Adk3 (Adenosine kinase), Drosophila melanogaster

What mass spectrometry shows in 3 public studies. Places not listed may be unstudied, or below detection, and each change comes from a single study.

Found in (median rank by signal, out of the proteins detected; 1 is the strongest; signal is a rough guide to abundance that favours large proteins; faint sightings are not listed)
• prepupa — no. 4300 of 6900 (1 study)

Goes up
• Lsp2 knockdown vs control — Drosophila melanogaster prepupae — 4.3x (n=6)

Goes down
• POLγ exonuclease-deficient mtDNA mutator vs tamas wild-type control — fat body of third instar Drosophila melanogaster larvae — 2x (n=4)
• RpS3 heterozygous mutant vs wild type — wing imaginal discs of third-instar larvae of Drosophila melanogaster — 1.7x (n=3)